**Toxoplasma gondii FUSE-binding protein 2 / KH-type splicing regulatory protein (TGGT1_216670) [S7VUJ0]**

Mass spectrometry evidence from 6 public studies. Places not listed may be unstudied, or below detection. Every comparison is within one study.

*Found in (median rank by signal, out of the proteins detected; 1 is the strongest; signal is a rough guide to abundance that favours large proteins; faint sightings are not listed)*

• tachyzoites; #51 of 4400 (3 studies, 38 to 72)
• cultured cells; #94 of 2600 (1 study)

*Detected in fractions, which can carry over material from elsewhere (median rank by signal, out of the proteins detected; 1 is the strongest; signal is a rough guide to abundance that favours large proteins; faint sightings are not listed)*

• tachyzoites, cytoskeleton; #180 of 980 (1 study)

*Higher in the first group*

• Toxoplasma gondii infection vs uninfected — cultured human cells — quantified only in infected (n=6)

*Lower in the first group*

• iron depletion (deferoxamine) vs control — Toxoplasma gondii GT1 tachyzoites purified from infected human foreskin fibroblast cultures — 1.6× (n=3)